**Plasmodium falciparum PF3D7_1028300 (rRNA-processing protein EBP2, putative)**

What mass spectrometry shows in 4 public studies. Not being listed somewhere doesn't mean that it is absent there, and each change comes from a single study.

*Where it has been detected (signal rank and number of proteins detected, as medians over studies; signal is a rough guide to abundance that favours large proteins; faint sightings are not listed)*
• cultured cells (Plasmodium falciparum with Homo sapiens); no. 990 of 2500 (1 study)
• gametocytes; no. 1400 of 4300 (1 study)
• asexual blood stage (Plasmodium falciparum with Homo sapiens); no. 2000 of 5900 (1 study)
• cultured cells; no. 1800 of 3800 (2 studies, 1300 to 2200)

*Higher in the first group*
• GID2 knockout vs wild type [Plasmodium falciparum parasites in cultured human red blood cells, whole cell lysate]: 2.2-fold (n=5)